**Clostridioides difficile coaBC (Coenzyme A biosynthesis bifunctional protein CoaBC)**

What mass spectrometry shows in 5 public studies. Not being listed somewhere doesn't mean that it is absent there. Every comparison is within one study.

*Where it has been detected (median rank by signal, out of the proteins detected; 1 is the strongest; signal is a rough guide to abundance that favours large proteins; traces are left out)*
spores  #340 of 1100 (1 study)
cultured cells (Clostridioides difficile with Agathobacter rectalis)  #430 of 1700 (1 study)
cultured cells  #460 of 1600 (3 studies, 340 to 470)

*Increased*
spores vs vegetative cells, in spores of Clostridioides difficile 630 vs vegetative cells of Clostridioides difficile 630 grown in culture: 1.9-fold (n=3)